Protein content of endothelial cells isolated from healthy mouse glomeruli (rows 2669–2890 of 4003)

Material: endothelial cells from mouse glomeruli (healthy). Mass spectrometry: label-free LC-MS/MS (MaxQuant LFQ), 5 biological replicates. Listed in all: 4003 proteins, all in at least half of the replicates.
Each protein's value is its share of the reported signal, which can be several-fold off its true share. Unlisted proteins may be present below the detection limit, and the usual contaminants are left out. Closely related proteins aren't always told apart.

- Mpc2, Mitochondrial pyruvate carrier 2 [Q9D023] — 20 ppm
- Pigt, GPI-anchor transamidase component PIGT [Q8BXQ2] — 20 ppm
- Mmrn2, Multimerin-2 [A6H6E2] — 20 ppm
- Ndufa5, NADH dehydrogenase [ubiquinone] 1 alpha subcomplex subunit 5 [Q9CPP6] — 20 ppm
- Dnajc7, DnaJ homolog subfamily C member 7 [Q9QYI3] — 20 ppm
- Anapc2, Anaphase-promoting complex subunit 2 [Q8BZQ7] — 20 ppm
- Nfkb2, Nuclear factor NF-kappa-B p100 subunit [Q9WTK5] — 20 ppm
- Frmd8, FERM domain-containing protein 8 [Q3UFK8] — 20 ppm
- Arap1, Arf-GAP with Rho-GAP domain, ANK repeat and PH domain-containing protein 1 [Q4LDD4] — 20 ppm, found in 4 of 5
- Becn1, Beclin-1 [O88597] — 20 ppm
- Ppox, Protoporphyrinogen oxidase [P51175] — 20 ppm
- Dbn1, Drebrin [A0A0R4J1E3] — 20 ppm
- Gnpda2, Glucosamine-6-phosphate deaminase 2 [Q9CRC9] — 20 ppm
- Ehmt2, Histone-lysine N-methyltransferase EHMT2 [Q9Z148] — 19 ppm
- Hspa4l, Heat shock 70 kDa protein 4L [P48722] — 19 ppm
- Slc30a7, Zinc transporter 7 [Q9JKN1] — 19 ppm
- Adam9, Disintegrin and metalloproteinase domain-containing protein 9 [Q61072] — 19 ppm
- Clpb, Mitochondrial disaggregase [Q60649] — 19 ppm
- Ddx41, Probable ATP-dependent RNA helicase DDX41 [Q91VN6] — 19 ppm
- Cul4b, Cullin-4B [A2A432] — 19 ppm
- Arfgef1, Brefeldin A-inhibited guanine nucleotide-exchange protein 1 [G3X9K3] — 19 ppm
- Cnrip1, CB1 cannabinoid receptor-interacting protein 1 [Q5M8N0] — 19 ppm, found in 4 of 5
- Ssbp1, Single-stranded DNA-binding protein, mitochondrial [Q9CYR0] — 19 ppm
- Acat2, Acetyl-CoA acetyltransferase, cytosolic [Q8CAY6] — 19 ppm, found in 4 of 5
- Dnajc11, DnaJ homolog subfamily C member 11 [Q5U458] — 19 ppm
- Kat7, Histone acetyltransferase KAT7 [Q5SVQ0] — 19 ppm
- Vps25, Vacuolar protein-sorting-associated protein 25 [Q9CQ80] — 19 ppm, found in 4 of 5
- Ap3m1, AP-3 complex subunit mu-1 [Q9JKC8] — 19 ppm
- Xrn1, 5'-3' exoribonuclease 1 [P97789] — 19 ppm
- Vamp5, Vesicle-associated membrane protein 5 [Q9Z2P8] — 19 ppm, found in 4 of 5
- Fos, Protein c-Fos [P01101] — 19 ppm
- Scaf4, SR-related and CTD-associated factor 4 [Q7TSH6] — 19 ppm
- Hdac2, Histone deacetylase 2 [P70288] — 19 ppm
- Igfbp5, Insulin-like growth factor-binding protein 5 [Q07079] — 19 ppm
- Kctd10, BTB/POZ domain-containing adapter for CUL3-mediated RhoA degradation protein 3 [Q922M3] — 19 ppm
- Cisd2, CDGSH iron-sulfur domain-containing protein 2 [Q9CQB5] — 19 ppm
- Slc44a1, Choline transporter-like protein 1 [Q6X893] — 19 ppm
- Gtf2f2, General transcription factor IIF subunit 2 [Q8R0A0] — 19 ppm
- Elovl5, Very long chain fatty acid elongase 5 [Q8BHI7] — 19 ppm, found in 3 of 5
- Eefsec, Selenocysteine-specific elongation factor [Q9JHW4] — 19 ppm
- Dgat1, Diacylglycerol O-acyltransferase 1 [Q9Z2A7] — 19 ppm
- Dhx30, ATP-dependent RNA helicase DHX30 [Q99PU8] — 19 ppm
- Chkb, Choline/ethanolamine kinase [O55229] — 19 ppm
- Klc4, Kinesin light chain 4 [Q9DBS5] — 19 ppm
- Tollip, Toll-interacting protein [Q9QZ06] — 19 ppm
- Arih1, E3 ubiquitin-protein ligase ARIH1 [Q9Z1K5] — 19 ppm
- Gphn, Gephyrin [Q8BUV3] — 19 ppm
- Uba5, Ubiquitin-like modifier-activating enzyme 5 [Q8VE47] — 19 ppm
- Amdhd2, N-acetylglucosamine-6-phosphate deacetylase [Q8JZV7] — 19 ppm
- Vps18, Vacuolar protein sorting-associated protein 18 homolog [Q8R307] — 19 ppm
- Aldh5a1, Succinate-semialdehyde dehydrogenase, mitochondrial [Q8BWF0] — 19 ppm
- Cep250, Centrosome-associated protein CEP250 [Q60952] — 19 ppm
- Acp1, Low molecular weight phosphotyrosine protein phosphatase [Q9D358] — 19 ppm, found in 3 of 5
- Plscr4, Phospholipid scramblase 4 [P58196] — 19 ppm
- Cyrib, CYFIP-related Rac1 interactor B [Q921M7] — 19 ppm
- Abat, 4-aminobutyrate aminotransferase, mitochondrial [P61922] — 19 ppm
- Tmco1, Calcium load-activated calcium channel [Q921L3] — 19 ppm
- Bcar1, Breast cancer anti-estrogen resistance protein 1 [Q61140] — 19 ppm
- Fip1l1, Pre-mRNA 3'-end-processing factor FIP1 [Q9D824] — 19 ppm
- Tdrp, Testis development-related protein [Q8C5P7] — 19 ppm, found in 4 of 5
- Mov10, Putative helicase MOV-10 [P23249] — 19 ppm
- Rraga/Rragb, Ras-related GTP-binding protein A [Q80X95] — 18 ppm
- Tsfm, Elongation factor Ts, mitochondrial [Q9CZR8] — 18 ppm
- Gss, Glutathione synthetase [P51855] — 18 ppm
- Rbms1, RNA-binding motif, single-stranded-interacting protein 1 [Q91W59] — 18 ppm
- Rbfox2/Rbfox1, RNA binding protein fox-1 homolog 2 [Q8BP71] — 18 ppm
- Uchl5, Ubiquitin carboxyl-terminal hydrolase isozyme L5 [Q9WUP7] — 18 ppm
- Trir, Telomerase RNA component interacting RNase [Q9D735] — 18 ppm
- Trappc4, Trafficking protein particle complex subunit 4 [Q9ES56] — 18 ppm
- Trappc6b, Trafficking protein particle complex subunit 6B [Q9D289] — 18 ppm
- Wdr11, WD repeat-containing protein 11 [Q8K1X1] — 18 ppm
- Slc25a51, Mitochondrial nicotinamide adenine dinucleotide transporter SLC25A51 [Q5HZI9] — 18 ppm
- Insr, Insulin receptor [P15208] — 18 ppm
- Itga8, Integrin alpha-8 [A2ARA8] — 18 ppm
- Mfn2, Mitofusin-2 [Q80U63] — 18 ppm
- Slc6a6, Sodium- and chloride-dependent taurine transporter [O35316] — 18 ppm, found in 4 of 5
- Elp1, Elongator complex protein 1 [Q7TT37] — 18 ppm
- Fam32a, Protein FAM32A [Q9CR80] — 18 ppm, found in 4 of 5
- Polr2e, DNA-directed RNA polymerases I, II, and III subunit RPABC1 [Q80UW8] — 18 ppm
- Pnpt1, Polyribonucleotide nucleotidyltransferase 1, mitochondrial [Q8K1R3] — 18 ppm
- Cep170, Centrosomal protein of 170 kDa [Q6A065] — 18 ppm
- Csnk1g3, Casein kinase I isoform gamma-3 [Q8C4X2] — 18 ppm
- Usp24, Ubiquitin carboxyl-terminal hydrolase 24 [B1AY13] — 18 ppm
- Stard8, StAR-related lipid transfer protein 8 [Q8K031] — 18 ppm
- Nup153, Nuclear pore complex protein Nup153 [E9Q3G8] — 18 ppm
- Ddx50, ATP-dependent RNA helicase DDX50 [Q99MJ9] — 18 ppm
- Pcyox1l, Prenylcysteine oxidase 1-like [Q8C7K6] — 18 ppm
- Praf2, PRA1 family protein 2 [Q9JIG8] — 18 ppm, found in 4 of 5
- Myl9, Myosin regulatory light polypeptide 9 [Q9CQ19] — 18 ppm
- Ndufab1, Acyl carrier protein, mitochondrial [Q9CR21] — 18 ppm, found in 4 of 5
- Stat2, Signal transducer and activator of transcription 2 [Q9WVL2] — 18 ppm
- Chpt1, Cholinephosphotransferase 1 [Q8C025] — 18 ppm
- Abi2, Abl interactor 2 [P62484] — 18 ppm
- Creld2, Protein disulfide isomerase Creld2 [Q9CYA0] — 18 ppm
- Rem1, GTP-binding protein REM 1 [O35929] — 18 ppm
- Map2k4, Dual specificity mitogen-activated protein kinase kinase 4 [P47809] — 18 ppm
- Pdxdc1, Pyridoxal-dependent decarboxylase domain-containing protein 1 [Q99K01] — 18 ppm
- Fahd1, Oxaloacetate tautomerase FAHD1, mitochondrial [Q8R0F8] — 18 ppm
- Osgep, tRNA N6-adenosine threonylcarbamoyltransferase [Q8BWU5] — 18 ppm
- Cd40, Tumor necrosis factor receptor superfamily member 5 [P27512] — 18 ppm
- Gtf2b, Transcription initiation factor IIB [P62915] — 18 ppm
- Spag7, Sperm-associated antigen 7 [Q7TNE3] — 18 ppm, found in 4 of 5
- Helz2, 3'-5' exoribonuclease HELZ2 [E9QAM5] — 18 ppm
- Zmynd8, Zinc finger, MYND-type containing 8 [Q3UH28] — 18 ppm
- Aimp2, Aminoacyl tRNA synthase complex-interacting multifunctional protein 2 [Q8R010] — 18 ppm
- Syp, Synaptophysin [Q62277] — 18 ppm
- Ppp3r1, Calcineurin subunit B type 1 [Q63810] — 18 ppm
- Pum3, Pumilio homolog 3 [Q8BKS9] — 18 ppm
- Ints1, Integrator complex subunit 1 [Q6P4S8] — 18 ppm, found in 4 of 5
- Prkab1, 5'-AMP-activated protein kinase subunit beta-1 [Q9R078] — 18 ppm, found in 4 of 5
- Rbm5, RNA-binding protein 5 [Q91YE7] — 18 ppm
- Map4k3, Mitogen-activated protein kinase kinase kinase kinase 3 [Q99JP0] — 18 ppm
- Tp53bp1, TP53-binding protein 1 [P70399] — 18 ppm
- Camsap2, Calmodulin-regulated spectrin-associated protein 2 [Q8C1B1] — 18 ppm
- Cog3, Conserved oligomeric Golgi complex subunit 3 [Q8CI04] — 18 ppm
- Sap130, Histone deacetylase complex subunit SAP130 [Q8BIH0] — 18 ppm
- Morf4l1, Mortality factor 4-like protein 1 [P60762] — 18 ppm
- Ndufs8, NADH dehydrogenase [ubiquinone] iron-sulfur protein 8, mitochondrial [Q8K3J1] — 18 ppm
- Seh1l, Nucleoporin SEH1 [Q8R2U0] — 18 ppm
- Tbc1d10a, TBC1 domain family member 10A [P58802] — 18 ppm
- Cldn15, Claudin-15 [Q9Z0S5] — 18 ppm, found in 4 of 5
- Ube2z, Ubiquitin-conjugating enzyme E2 Z [Q3UE37] — 18 ppm
- Pkd2, Polycystin-2 [O35245] — 17 ppm
- Abcb10, ATP-binding cassette sub-family B member 10, mitochondrial [Q9JI39] — 17 ppm
- Sos2, Son of sevenless homolog 2 [Q02384] — 17 ppm
- Pawr, PRKC apoptosis WT1 regulator protein [Q925B0] — 17 ppm, found in 4 of 5
- Brix1, Ribosome biogenesis protein BRX1 homolog [Q9DCA5] — 17 ppm
- Dnttip2, Deoxynucleotidyltransferase terminal-interacting protein 2 [Q8R2M2] — 17 ppm
- Luc7l, Putative RNA-binding protein Luc7-like 1 [Q9CYI4] — 17 ppm, found in 4 of 5
- Ppil4, Peptidyl-prolyl cis-trans isomerase-like 4 [Q9CXG3] — 17 ppm
- Cog4, Conserved oligomeric Golgi complex subunit 4 [Q8R1U1] — 17 ppm
- Lars2, Probable leucine--tRNA ligase, mitochondrial [Q8VDC0] — 17 ppm
- Bdh1, D-beta-hydroxybutyrate dehydrogenase, mitochondrial [Q80XN0] — 17 ppm
- Hectd1, E3 ubiquitin-protein ligase HECTD1 [Q69ZR2] — 17 ppm
- Serinc3, Serine incorporator 3 [Q9QZI9] — 17 ppm, found in 4 of 5
- Dhcr7, 7-dehydrocholesterol reductase [O88455] — 17 ppm, found in 4 of 5
- Snx18, Sorting nexin-18 [Q91ZR2] — 17 ppm
- Ces1d, Carboxylesterase 1D [Q8VCT4] — 17 ppm, found in 4 of 5
- Serpinb1a, Leukocyte elastase inhibitor A [Q9D154] — 17 ppm
- Anapc7, Anaphase-promoting complex subunit 7 [Q9WVM3] — 17 ppm
- Rab33b, Ras-related protein Rab-33B [O35963] — 17 ppm
- Septin4, Septin-4 [P28661] — 17 ppm
- Gnb4, Guanine nucleotide-binding protein subunit beta-4 [P29387] — 17 ppm
- Rrp9, U3 small nucleolar RNA-interacting protein 2 [Q91WM3] — 17 ppm, found in 4 of 5
- Nbas, Neuroblastoma amplified sequence [E9Q411] — 17 ppm, found in 4 of 5
- Rab9a, Ras-related protein Rab-9A [Q9R0M6] — 17 ppm
- Cybc1, Cytochrome b-245 chaperone 1 [Q3TYS2] — 17 ppm, found in 3 of 5
- Scrn2, Secernin-2 [Q8VCA8] — 17 ppm
- Wdr43, WD repeat-containing protein 43 [Q6ZQL4] — 17 ppm
- Naa10/Naa11, N-alpha-acetyltransferase 10 [Q9QY36] — 17 ppm
- Cfdp1, Craniofacial development protein 1 [O88271] — 17 ppm
- Pm20d1, N-fatty-acyl-amino acid synthase/hydrolase PM20D1 [Q8C165] — 17 ppm
- Keg1, Glycine N-acyltransferase-like protein Keg1 [Q9DCY0] — 17 ppm
- Znf830, Zinc finger protein 830 [Q8R1N0] — 17 ppm
- Dst, Dystonin [Q91ZU6] — 17 ppm, found in 4 of 5
- Cobll1, Cordon-bleu protein-like 1 [Q3UMF0] — 17 ppm, found in 4 of 5
- Clpx, ATP-dependent clpX-like chaperone, mitochondrial [Q9JHS4] — 17 ppm
- Mcm3, DNA replication licensing factor MCM3 [P25206] — 17 ppm
- Fadd, FAS-associated death domain protein [Q61160] — 17 ppm, found in 4 of 5
- Rnf31, E3 ubiquitin-protein ligase RNF31 [Q924T7] — 17 ppm
- Dtd1, D-aminoacyl-tRNA deacylase 1 [Q9DD18] — 17 ppm
- Fyco1, FYVE and coiled-coil domain-containing protein 1 [Q8VDC1] — 17 ppm
- Xpot, Exportin-T [Q9CRT8] — 17 ppm
- Smap, Small acidic protein [Q9R0P4] — 17 ppm
- Nrf1, Nuclear respiratory factor 1 [Q9WU00] — 17 ppm
- Nelfa, Negative elongation factor A [Q8BG30] — 17 ppm
- Snrpe, Small nuclear ribonucleoprotein E [P62305] — 17 ppm, found in 4 of 5
- Fam171a1, Family with sequence similarity 171, member A1 [A2ATL0] — 17 ppm
- Nemf, Ribosome quality control complex subunit NEMF [Q8CCP0] — 17 ppm
- Cdk9, Cyclin-dependent kinase 9 [Q99J95] — 17 ppm
- Aldob, Fructose-bisphosphate aldolase B [Q91Y97] — 17 ppm, found in 3 of 5
- Robo4, Roundabout homolog 4 [Q8C310] — 17 ppm
- Efr3a, Protein EFR3 homolog A [Q8BG67] — 17 ppm
- Rnf114, E3 ubiquitin-protein ligase RNF114 [Q9ET26] — 17 ppm
- Cracr2b, EF-hand calcium-binding domain-containing protein 4A [Q80ZJ8] — 17 ppm
- Fam3c, Protein FAM3C [Q91VU0] — 16 ppm, found in 3 of 5
- Oplah, 5-oxoprolinase [Q8K010] — 16 ppm, found in 4 of 5
- Pelp1, Proline-, glutamic acid- and leucine-rich protein 1 [Q9DBD5] — 16 ppm, found in 4 of 5
- Sp110, Sp110 nuclear body protein [Q8BVK9] — 16 ppm, found in 4 of 5
- Tmem11, Transmembrane protein 11, mitochondrial [Q8BK08] — 16 ppm
- Dnaja4, DnaJ homolog subfamily A member 4 [Q9JMC3] — 16 ppm
- Lsm12, Protein LSM12 [Q9D0R8] — 16 ppm
- Acot13, Acyl-coenzyme A thioesterase 13 [Q9CQR4] — 16 ppm, found in 4 of 5
- Atl2, Atlastin-2 [Q6PA06] — 16 ppm
- Nckipsd, NCK-interacting protein with SH3 domain [Q9ESJ4] — 16 ppm
- Prpsap1, Phosphoribosyl pyrophosphate synthase-associated protein 1 [Q9D0M1] — 16 ppm, found in 4 of 5
- Rbck1, RanBP-type and C3HC4-type zinc finger-containing protein 1 [Q9WUB0] — 16 ppm
- Epb41, Protein 4.1 [P48193] — 16 ppm
- H6pd, GDH/6PGL endoplasmic bifunctional protein [Q8CFX1] — 16 ppm
- Sdf2, Stromal cell-derived factor 2 [Q9DCT5] — 16 ppm
- Uap1l1, UDP-N-acetylhexosamine pyrophosphorylase-like protein 1 [Q3TW96] — 16 ppm
- Nudcd3, NudC domain-containing protein 3 [Q8R1N4] — 16 ppm
- Erlec1, Endoplasmic reticulum lectin 1 [Q8VEH8] — 16 ppm
- Ppp4r3a, Serine/threonine-protein phosphatase 4 regulatory subunit 3A [Q6P2K6] — 16 ppm
- Ptdss1, Phosphatidylserine synthase 1 [Q99LH2] — 16 ppm
- Eloa, Elongin-A [Q8CB77] — 16 ppm, found in 4 of 5
- Nup50, Nuclear pore complex protein Nup50 [Q9JIH2] — 16 ppm
- Acyp2, Acylphosphatase-2 [P56375] — 16 ppm, found in 4 of 5
- Tom1, Target of Myb1 membrane trafficking protein [O88746] — 16 ppm
- Ccdc12, Coiled-coil domain containing 12 [A0A0G2JFK6] — 16 ppm, found in 4 of 5
- Znf592, Zinc finger protein 592 [Q8BHZ4] — 16 ppm
- Fkbp2, Peptidyl-prolyl cis-trans isomerase FKBP2 [P45878] — 16 ppm
- Ggps1, Geranylgeranyl pyrophosphate synthase [Q9WTN0] — 16 ppm
- Mcts1, Malignant T-cell-amplified sequence 1 [Q9DB27] — 16 ppm
- Thoc7, THO complex subunit 7 homolog [Q7TMY4] — 16 ppm, found in 4 of 5
- Upf2, Regulator of nonsense transcripts 2 [A2AT37] — 16 ppm
- Virma, Protein virilizer homolog [A2AIV2] — 16 ppm
- Spryd7, SPRY domain-containing protein 7 [Q3TFQ1] — 16 ppm
- Ppt1, Palmitoyl-protein thioesterase 1 [O88531] — 16 ppm, found in 3 of 5
- Tor1aip2, Torsin-1A-interacting protein 2 [Q8BYU6] — 16 ppm
- Dpp8, Dipeptidyl peptidase 8 [Q80YA7] — 16 ppm, found in 4 of 5
- Srm, Spermidine synthase [Q64674] — 16 ppm
- Dnajb4, DnaJ homolog subfamily B member 4 [Q9D832] — 16 ppm
- Cpne8, Copine-8 [Q9DC53] — 16 ppm
- Dhodh, Dihydroorotate dehydrogenase (quinone), mitochondrial [O35435] — 16 ppm, found in 4 of 5
- Snap29, Synaptosomal-associated protein 29 [Q9ERB0] — 16 ppm
- Sirt5, NAD-dependent protein deacylase sirtuin-5, mitochondrial [Q8K2C6] — 16 ppm
- Rab4a, Ras-related protein Rab-4A [P56371] — 16 ppm
- Rpp30, Ribonuclease P protein subunit p30 [O88796] — 16 ppm
- Sbf1, Myotubularin-related protein 5 [Q6ZPE2] — 16 ppm
- Pgm3, Phosphoacetylglucosamine mutase [Q9CYR6] — 16 ppm
- Iws1, Protein IWS1 homolog [Q8C1D8] — 16 ppm